# A0A0D9SDL2 BMP-2-inducible protein kinase C-terminal domain-containing protein, Chlorocebus sabaeus

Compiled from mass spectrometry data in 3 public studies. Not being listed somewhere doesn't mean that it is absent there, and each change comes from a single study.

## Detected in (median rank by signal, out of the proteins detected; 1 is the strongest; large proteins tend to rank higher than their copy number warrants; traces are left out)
Vero E6 cells | rank 1800 of 6100 (1 study)
Vero E6 cells (Chlorocebus sabaeus with Severe acute respiratory syndrome coronavirus 2) | rank 1800 of 5300 (2 studies, 1700 to 2000)
COS-7 cells | rank 3000 of 7900 (1 study)